# Phosducin-like 2 (Pdcl2) in Rattus norvegicus

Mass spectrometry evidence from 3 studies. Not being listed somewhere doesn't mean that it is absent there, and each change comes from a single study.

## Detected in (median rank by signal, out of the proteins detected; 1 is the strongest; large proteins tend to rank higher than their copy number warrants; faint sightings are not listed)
  spermatids: #620 of 4200 (1 study)
  spermatocytes: #860 of 4300 (1 study)
  testis: #1500 of 4400 (2 studies, 1200 to 1800)
  Sertoli cells: #2600 of 4400 (1 study)

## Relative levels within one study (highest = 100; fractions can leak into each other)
  testis 100

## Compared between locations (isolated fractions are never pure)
  testis vs kidney — Rattus norvegicus — quantified only in testis (n=4)